## Fut4, Alpha-(1,3)-fucosyltransferase 4 in Mus musculus

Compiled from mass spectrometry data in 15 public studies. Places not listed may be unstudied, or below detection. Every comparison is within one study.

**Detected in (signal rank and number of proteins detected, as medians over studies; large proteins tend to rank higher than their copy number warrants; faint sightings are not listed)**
colon epithelium (Mus musculus with Citrobacter rodentium) | #2100 of 6300 (1 study)
intestinal epithelial cells | #2600 of 7300 (1 study)
intestinal crypts | #2300 of 4100 (1 study)
colon epithelial cells | #2800 of 5800 (4 studies, 1900 to 3800)
sperm | #2500 of 4200 (1 study)
distal colon | #3200 of 6000 (1 study)
Paneth cells (Mus musculus with Salmonella enterica) | #3000 of 4600 (1 study)
skeletal muscle | #3000 of 4600 (1 study)
Paneth cells | #3000 of 4600 (1 study)
proximal colon | #3700 of 5900 (1 study)
colon | #5100 of 8800 (3 studies, 3600 to 5200)
large intestine | #5000 of 7300 (1 study)

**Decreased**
treated vs untreated, in proximal colon of mice: 1.5-fold (n=8)